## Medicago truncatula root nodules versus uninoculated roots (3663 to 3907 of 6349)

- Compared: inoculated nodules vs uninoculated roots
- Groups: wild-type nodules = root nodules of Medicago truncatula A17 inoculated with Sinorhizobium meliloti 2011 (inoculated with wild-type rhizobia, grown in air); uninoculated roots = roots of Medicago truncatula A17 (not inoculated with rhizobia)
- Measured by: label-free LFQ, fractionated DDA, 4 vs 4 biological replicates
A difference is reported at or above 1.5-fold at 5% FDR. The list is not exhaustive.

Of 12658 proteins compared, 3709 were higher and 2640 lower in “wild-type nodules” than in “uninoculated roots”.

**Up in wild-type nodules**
- 11414978, Methyltransferase [2.2-fold, 4/4 agree]
- 25487704, DnaJ heat shock family protein [2.2-fold, 4/4 agree]
- 11405221, Calpain family cysteine protease [2.2-fold, 3/3 agree]
- G7KBR1, RNA recognition motif [2.2-fold, 4/4 agree]
- G7IB17, DEAD-box helicase family protein [2.2-fold, 4/4 agree]
- MTR_2g085045, Acytochrome-C oxidase/electron carrier protein [2.2-fold, 4/4 agree]
- A0A072U4Q6, ENTH/VHS-like protein [2.2-fold, 4/4 agree]
- 25501570, Methyltransferase [2.2-fold, 4/4 agree]
- 11414701, Putative aminoacyltransferase, E1 ubiquitin-activating enzyme [2.2-fold, 4/4 agree]
- 25497153, 1-aminocyclopropane-1-carboxylate synthase [2.2-fold, 4/4 agree]
- 11441386, DNA-damage-repair/toleration protein DRT111 [2.2-fold, 4/4 agree]
- 11433701, DUF1296 family protein [2.2-fold, 4/4 agree]
- A0A072TXQ8, Ras GTPase-activating binding-like protein [2.2-fold, 4/4 agree]
- 11409020, AML5 [2.2-fold, 4/4 agree]
- 25480849, C2 calcium/lipid-binding and GRAM domain protein [2.2-fold, 4/4 agree]
- 25488516, Transmembrane protein, putative [2.2-fold, 4/4 agree]
- A0A072VE12, Calcineurin-like metallo-phosphoesterase superfamily protein [2.2-fold, 4/4 agree]
- 25501848, Plant-specific eukaryotic initiation factor 4B [2.2-fold, 4/4 agree]
- 11429359, ABC-type transport system protein [2.2-fold, 4/4 agree]
- 25501703, Signal recognition particle subunit SRP72 [2.2-fold, 4/4 agree]
- 11421813, Putative ATPase, AAA-type, core, AAA-type ATPase domain-containing protein [2.2-fold, 4/4 agree]
- 25493202, Putative RNA polymerase-associated protein Rtf1 [2.2-fold, 4/4 agree]
- 11426596, Coatomer subunit zeta [2.2-fold, 4/4 agree]
- A0A072V0L9, DnaJ domain protein [2.2-fold, 4/4 agree]
- 11430808, Putative ATPase, AAA-type, core, AAA-type ATPase domain-containing protein [2.2-fold, 4/4 agree]
- 25491126, Defective in meristem silencing protein [2.2-fold, 4/4 agree]
- 11445481, NLI interacting factor-like phosphatase [2.2-fold, 4/4 agree]
- A0A072U5E1, Plasma membrane ATPase [2.2-fold, 4/4 agree]
- 11409853, Uncharacterized protein [2.2-fold, 4/4 agree]
- 25488867, Cyclin-dependent kinase C-2 [2.2-fold, 4/4 agree]
- G7JB89, Peptidyl-prolyl cis-trans isomerase [2.2-fold, 4/4 agree]
- 11409011, Putative transcription factor WD40-like family [2.2-fold, 4/4 agree]
- 11421264, FACT complex subunit SSRP1 [2.2-fold, 4/4 agree]
- A0A072W0J9, Kinase interacting (KIP1-like) family protein [2.2-fold, 4/4 agree]
- 11410597, Putative K domain-containing protein [2.2-fold, 4/4 agree]
- G7JKA0, Zinc finger C-x8-C-x5-C-x3-H type protein [2.2-fold, 4/4 agree]
- 25491951, Uncharacterized protein [2.2-fold, 4/4 agree]
- 11445084, Polyadenylate-binding protein [2.2-fold, 4/4 agree]
- 11417542, Putative UAA transporter [2.2-fold, 4/4 agree]
- 11421841, MID1-complementing activity-like protein [2.2-fold, 4/4 agree]
- A0A072VKJ8, Uncharacterized protein [2.2-fold, 4/4 agree]
- MTR_1g492940, Putative XS domain-containing protein [2.2-fold, 4/4 agree]
- A0A072U3A1, Alpha/beta hydrolase family protein [2.2-fold, 4/4 agree]
- 25479708, Uncharacterized protein [2.2-fold, 3/3 agree]
- ID:35938020, Putative peptidase from Sinorhizobium meliloti [2.2-fold, 4/4 agree]
- 25500842, Polygalacturonase/glycoside hydrolase family protein [2.2-fold, 4/4 agree]
- MTR_5g088200, LA-related protein 2 LA RNA-binding domain protein [2.2-fold, 4/4 agree]
- MTR_3g091040, DnaJ heat shock amino-terminal domain protein [2.2-fold, 4/4 agree]
- 11436629, Copper ion-binding protein, putative [2.2-fold, 4/4 agree]
- 25489422, Phosphoglycerate/bisphosphoglycerate mutase family protein [2.2-fold, 4/4 agree]
- G7JAH8, Adenine phosphoribosyltransferase-like protein [2.2-fold, 4/4 agree]
- 25481947, Aspartate aminotransferase [2.2-fold, 4/4 agree]
- 11446921, Eukaryotic translation initiation factor 2c, putative [2.2-fold, 4/4 agree]
- 11412967, Flowering time control FPA-like protein [2.2-fold, 4/4 agree]
- 25493872, UDP-glucose 6-dehydrogenase [2.2-fold, 4/4 agree]
- 11443667, DEAD-box ATP-dependent RNA helicase-like protein [2.2-fold, 4/4 agree]
- 11420479, Methyltransferase-like protein [2.2-fold, 4/4 agree]
- G7I500, Pumilio-family RNA-binding repeatprotein [2.2-fold, 4/4 agree]
- G7IAG6, Putative nucleotide-binding alpha-beta plait domain-containing protein [2.2-fold, 4/4 agree]
- CYP93E2, Cytochrome P450 family monooxygenase [2.2-fold, 4/4 agree]
- 11411739, RNA recognition motif [2.1-fold, 4/4 agree]
- MTR_1g069065, HSP20-like chaperone superfamily protein [2.1-fold, 4/4 agree]
- 11429482, ARM repeat CCCH-type zinc finger protein [2.1-fold, 4/4 agree]
- 11416513, MLP3.11 protein [2.1-fold, 4/4 agree]
- G7JJX7, BZIP transcription factor [2.1-fold, 4/4 agree]
- 11430552, Signal peptidase complex subunit 3 [2.1-fold, 4/4 agree]
- 11418334, Flowering time control FCA-like protein [2.1-fold, 4/4 agree]
- 11405934, DEAD-box ATP-dependent RNA helicase [2.1-fold, 4/4 agree]
- 25498861, Uncharacterized protein [2.1-fold, 3/3 agree]
- MTR_6g032970, Evolutionarily carboxy-terminal region protein [2.1-fold, 4/4 agree]
- G7J506, Delta-aminolevulinic acid dehydratase [2.1-fold, 4/4 agree]
- MTR_3g463060, Cytochrome P450 family-dependent fatty acid hydroxylase [2.1-fold, 4/4 agree]
- G7KI90, CDK-activating kinase assembly factor MAT1, putative [2.1-fold, 2/2 agree]
- 11425656, Glutathione synthetase [2.1-fold, 4/4 agree]
- G7L842, Evolutionarily carboxy-terminal region protein [2.1-fold, 4/4 agree]
- 11430186, Anthranilate phosphoribosyltransferase [2.1-fold, 4/4 agree]
- 11405225, DNA topoisomerase 2 [2.1-fold, 4/4 agree]
- 11431324, Plant/F20D21-34 protein [2.1-fold, 4/4 agree]
- 25482233, Nucleotide/sugar transporter family protein [2.1-fold, 3/3 agree]
- 25489533, E3 ubiquitin-protein ligase RGLG2-like protein [2.1-fold, 4/4 agree]
- A0A072UF04, K-like selenoprotein [2.1-fold, 4/4 agree]
- 11416679, ADP/ATP carrier protein [2.1-fold, 4/4 agree]

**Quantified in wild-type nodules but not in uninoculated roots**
- ID:35917152, aldo/keto reductase [4/4 replicates]
- rnpA, putative ribonuclease P protein component (protein C5) [4/4 replicates]
- ID:35934526, hypothetical protein [4/4 replicates]
- MTR_3g010190, Sec14p-like phosphatidylinositol transfer family protein from Medicago truncatula [4/4 replicates]
- ID:35968559, Sugar-binding periplasmic protein precursor [4/4 replicates]
- ID:35938292, ABC transporter,periplasmic solute-binding protein [4/4 replicates]
- 11423715, Calmodulin-like protein 3 from Medicago truncatula [4/4 replicates]
- ID:35965454, Putative gamma-D-glutamyl-L-diamino acid endopeptidase II [4/4 replicates]
- dapA3, Putative dihydrodipicolinate synthetase [4/4 replicates]
- ddl, putative D-alanine--D-alanine ligase [4/4 replicates]
- ID:35966766, Putative DNA polymerase III chi subunit [4/4 replicates]
- ID:35965893, putative permease [4/4 replicates]
- fdhE, Formate dehydrogenase accessory protein FdhE [4/4 replicates]
- ID:35920708, phosphotransferase [4/4 replicates]
- ID:35965844, Putative sensor histidine kinase transmembrane protein [4/4 replicates]
- ID:35965926, hypothetical protein [4/4 replicates]
- ID:35935159, Glycerone kinase [4/4 replicates]
- dapA2, Putative dihydrodipicolinate synthase [4/4 replicates]
- ID:35968889, hypothetical protein [4/4 replicates]
- ID:35965459, Putative taurine,valine,isoleucine and leucine ABC transporter,permease component [4/4 replicates]
- ID:35965726, Putative oxidoreductase [4/4 replicates]
- ID:35966542, putative transcriptional regulator [4/4 replicates]
- ID:35969192, Putative aminoglycoside 3-phosphotransferase [4/4 replicates]
- ID:35968262, Putative ABC transporter,periplasmic component [4/4 replicates]
- ID:35969233, Transcription regulator AsnC family [4/4 replicates]
- thuE, ABC transporter,periplasmic trehalose/maltose-binding protein [4/4 replicates]
- fabG2, putative 3-oxoacyl-(acyl carrier protein) reductase [4/4 replicates]
- ID:35968808, Hypothetical protein [4/4 replicates]
- tdh, putative threonine 3-dehydrogenase [4/4 replicates]
- ID:35918677, Cation transport ATPase [4/4 replicates]
- ID:35968220, Putative polyol ABC transporter,ATP-binding component [4/4 replicates]
- bkdAa, putative 2-oxoisovalerate dehydrogenase alpha subunit [4/4 replicates]
- ID:35967947, Hypothetical protein signal peptide [4/4 replicates]
- ID:35973148, MFS-type transport protein [4/4 replicates]
- ID:35935855, hypothetical protein [4/4 replicates]
- ID:35968492, Transcription regulator TetR family [4/4 replicates]
- ID:35919931, hypothetical protein [4/4 replicates]
- ID:35921001, hydrolase [4/4 replicates]
- recG, putative ATP-dependent DNA helicase [4/4 replicates]
- ID:35936519, putative oxidoreductase [4/4 replicates]
- ID:35968802, putative transmembrane protein [4/4 replicates]
- G7IRX1, rRNA-processing protein PIN domain protein from Medicago truncatula [4/4 replicates]
- dnaA, Chromosomal replication initiator [4/4 replicates]
- ID:35966938, hypothetical protein [4/4 replicates]
- aat, Leucyl/phenylalanyl-tRNA--protein transferase [4/4 replicates]
- arsC, Arsenate reductase [4/4 replicates]
- ID:35967750, Hypothetical protein [4/4 replicates]
- ID:35967509, Putative fatty-acid-CoA ligase [4/4 replicates]
- hmuT, Putative hemin binding periplasmic transmembrane protein [4/4 replicates]
- ID:35966674, putative transmembrane protein [4/4 replicates]
- hemK2, Putative modification methylase [4/4 replicates]
- 11405505, WAT1-related protein from Medicago truncatula [4/4 replicates]
- gpmB, putative phosphoglycerate mutase [4/4 replicates]
- ID:35916725, Transcriptional regulator,LysR family [4/4 replicates]
- ID:35921329, hypothetical protein [4/4 replicates]
- ID:35968227, Substrate-binding periplasmic protein precursor [4/4 replicates]
- rpoE9, RNA polymerase sigma factor,ECF subfamily protein [4/4 replicates]
- ID:35917900, ABC transporter,periplasmic solute-binding protein [4/4 replicates]
- ID:35966884, putative transmembrane protein [4/4 replicates]
- deoA, putative thymidine phosphorylase transmembrane protein [4/4 replicates]
- dac, Putative penicillin-binding precursor (D-alanyl-D-alanine carboxypeptidase fraction A) transmembrane protein [4/4 replicates]
- ID:35934518, hypothetical protein [4/4 replicates]
- ID:35973244, hypothetical protein [4/4 replicates]
- 25492862, Late embryogenesis abundant protein from Medicago truncatula [4/4 replicates]
- ID:35968265, Putative sarcosine dehydrogenase [4/4 replicates]
- ID:35965619, Putative acetyltransferase [4/4 replicates]
- ID:35916567, Transcriptional regulator,GntR family [4/4 replicates]
- MTR_4g014680, Ethylene-overproduction protein from Medicago truncatula [4/4 replicates]
- hmuS, Putative hemin transport protein [4/4 replicates]
- ID:35936653, Putative two-component sensor histidine kinase [4/4 replicates]
- ID:35968763, Hypothetical protein [4/4 replicates]
- MTR_8g009535, Gamma-thionin family protein from Medicago truncatula [4/4 replicates]
- ID:35966616, Putative oxidoreductase transmembrane protein [4/4 replicates]
- ID:35937870, hypothetical protein [4/4 replicates]
- ID:35965499, hypothetical protein [4/4 replicates]
- ID:35969223, Putative permease transmembrane protein [4/4 replicates]
- scpB, Putative segregation and condensation protein B [4/4 replicates]
- thiP, Thiamine transport system permease [4/4 replicates]
- ID:35967204, Putative salicylate hydroxylase [4/4 replicates]
- ID:35921728, hypothetical protein [4/4 replicates]
- glcE, putative glycolate oxidase subunit [4/4 replicates]

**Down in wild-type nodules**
- G7JS81, Ubiquinone biosynthesis protein [2.3-fold, 4/4 agree]
- G7JBF8, Cytokinin receptor histidine kinase [2.3-fold, 2/2 agree]
- 11419063, WNK kinase [2.3-fold, 4/4 agree]
- A0A072U4X7, DUF538 family protein [2.3-fold, 4/4 agree]
- 11421224, Putative aminoacyltransferase, E1 ubiquitin-activating enzyme [2.3-fold, 4/4 agree]
- A0A072VLZ2, GDP-D-mannose-3,5-epimerase [2.3-fold, 4/4 agree]
- A0A072U4E4, Ion channel regulatory protein UNC-93 [2.3-fold, 2/2 agree]
- 11414514, Histone deacetylase superfamily protein [2.3-fold, 4/4 agree]
- A0A072V416, Phosphoglycerate mutase family protein [2.3-fold, 4/4 agree]
- 11418994, LysM type receptor kinase [2.3-fold, 4/4 agree]
- A0A072VA05, 31 kDa ribonucleoprotein [2.3-fold, 4/4 agree]
- MTR_6g478000, Sucrose synthase [2.3-fold, 4/4 agree]
- 11430185, Glutaredoxin C4 [2.3-fold, 4/4 agree]
- 11416497, Phosphoenolpyruvate carboxykinase [2.3-fold, 4/4 agree]
- 11406283, Rab proteins geranylgeranyltransferase component [2.3-fold, 4/4 agree]
- G7J8M7, Glutamate decarboxylase [2.3-fold, 4/4 agree]
- 25489935, 3-oxo-delta(4,5)-steroid 5-beta-reductase-like protein [2.3-fold, 4/4 agree]
- 11439452, Iron-sulfur cluster assembly protein [2.3-fold, 4/4 agree]
- 11439576, Peroxidase [2.3-fold, 4/4 agree]
- 11419666, Plant/F10M23-360 protein [2.3-fold, 4/4 agree]
- A0A072UFZ6, Hsp20/alpha crystallin family protein [2.3-fold, 4/4 agree]
- 11436362, D-glycerate 3-kinase [2.2-fold, 4/4 agree]
- 11408668, Putative NAD(P)H dehydrogenase (Quinone) [2.2-fold, 4/4 agree]
- 25484726, Peptidyl-prolyl cis-trans isomerase [2.2-fold, 4/4 agree]
- 25483498, Uncharacterized protein [2.2-fold, 2/2 agree]
- 11415829, Plant/F12P19-7 protein [2.2-fold, 4/4 agree]
- 25501675, Methylesterase [2.2-fold, 4/4 agree]
- 11438868, Putative tetratricopeptide-like helical domain-containing protein [2.2-fold, 3/3 agree]
- hpl2, 9/13 hydroperoxide lyase [2.2-fold, 4/4 agree]
- 25486607, Putative plant SNARE-like protein [2.2-fold, 4/4 agree]
- 25502255, Putative xaa-Pro dipeptidase [2.2-fold, 4/4 agree]
- 11416444, Beta-glucosidase [2.2-fold, 4/4 agree]
- 11426347, Monocopper oxidase SKS1-like protein [2.2-fold, 4/4 agree]
- 11444460, Orcinol O-methyltransferase [2.2-fold, 4/4 agree]
- G7JU06, Phosphoglycerate mutase family protein [2.2-fold, 4/4 agree]
- 11419417, Phosphoenolpyruvate carboxylase [2.2-fold, 4/4 agree]
- 25496799, RAB6-interacting protein, putative [2.2-fold, 4/4 agree]
- 11427248, Peroxidase [2.2-fold, 4/4 agree]
- 11428676, Metal ion-binding protein [2.2-fold, 4/4 agree]
- 25484508, Peroxidase [2.2-fold, 4/4 agree]
- 25494015, Endo-1,3-1,4-beta-D-glucanase-like protein [2.2-fold, 4/4 agree]
- G7JEN5, Plastid transketolase [2.2-fold, 4/4 agree]
- A0A072UYT5, Ribulose bisphosphate carboxylase/oxygenase activase [2.2-fold, 4/4 agree]
- 11436420, Plant/F17O14-7 protein [2.2-fold, 4/4 agree]
- G7IEF4, Phenazine biosynthesis PhzC/PhzF family protein [2.2-fold, 4/4 agree]
- 11425596, Syntaxin of plants 122 protein [2.2-fold, 4/4 agree]
- PLC1, Phosphoinositide phospholipase C [2.2-fold, 4/4 agree]
- 11444837, LRR and NB-ARC domain disease resistance protein [2.2-fold, 4/4 agree]
- 11438899, Cytochrome b561 and DOMON domain-containing protein [2.2-fold, 4/4 agree]
- 11412365, Peroxidase [2.2-fold, 4/4 agree]
- MTR_7g103070, Putative small monomeric GTPase [2.2-fold, 4/4 agree]
- 11408950, Acyl-CoA N-acyltransferase (NAT) superfamily protein [2.2-fold, 4/4 agree]
- G7JE44, Methyl-CpG-binding domain protein [2.2-fold, 4/4 agree]
- 11435006, Auxin-induced in root cultures protein, putative [2.2-fold, 4/4 agree]
- 25494608, DUF1262 family protein [2.2-fold, 4/4 agree]
- A0A072U742, Senescence-associated protein [2.2-fold, 4/4 agree]
- MTR_1g051625, Rpp4C4 [2.2-fold, 3/3 agree]
- 25502901, Multi-copper oxidase-like protein [2.2-fold, 4/4 agree]
- 25493699, High-affinity nitrate transporter [2.2-fold, 4/4 agree]
- 11408517, Carboxypeptidase [2.2-fold, 4/4 agree]
- 11433121, Kinase interacting (KIP1-like) family protein [2.2-fold, 4/4 agree]
- G7I3Y0, Putative Zeta toxin domain, P-loop containing nucleoside triphosphate hydrolase [2.2-fold, 4/4 agree]
- 11432340, Putative Longin-like domain-containing protein [2.2-fold, 4/4 agree]
- 11429564, Putative ribosome recycling factor [2.2-fold, 4/4 agree]
- 11431333, Peptidyl-prolyl cis-trans isomerase [2.2-fold, 4/4 agree]
- G7J4Y2, Thylakoid-bound ascorbate peroxidase [2.2-fold, 4/4 agree]
- 11428157, Papain family cysteine protease [2.2-fold, 4/4 agree]
- 11432585, Eukaryotic aspartyl protease family protein [2.2-fold, 4/4 agree]
- 11446570, NADP-dependent D-sorbitol-6-phosphate dehydrogenase [2.2-fold, 4/4 agree]
- 11439764, Eukaryotic aspartyl protease family protein [2.2-fold, 3/3 agree]
- 11423954, GroES chaperonin [2.2-fold, 3/3 agree]
- A0A072TLP7, Plant/F1L3-4 protein, putative [2.2-fold, 4/4 agree]
- G7KFU3, Autophagy protein 5 [2.2-fold, 4/4 agree]
- A0A072TPA7, Calcium-dependent phospholipid-binding copine family protein [2.2-fold, 4/4 agree]
- G7JEA0, Putative alpha,alpha-trehalose-phosphate synthase (UDP-forming), Trehalose-phosphatase [2.2-fold, 4/4 agree]
- 11429551, Cytochrome P450 family monooxygenase [2.2-fold, 4/4 agree]
- A0A072V4T4, Glycoside hydrolase family 1 protein [2.2-fold, 4/4 agree]
- 11431842, Coclaurine N-methyltransferase [2.2-fold, 4/4 agree]
- 25485929, D-erythro-sphingosine kinase/diacylglycerol kinase [2.2-fold, 4/4 agree]
- 11435057, S-acyltransferase [2.2-fold, 3/3 agree]
- 11424317, Disease resistance protein (TIR-NBS-LRR class) [2.2-fold, 4/4 agree]
- 11419056, Emp24/gp25L/p24 family protein [2.2-fold, 4/4 agree]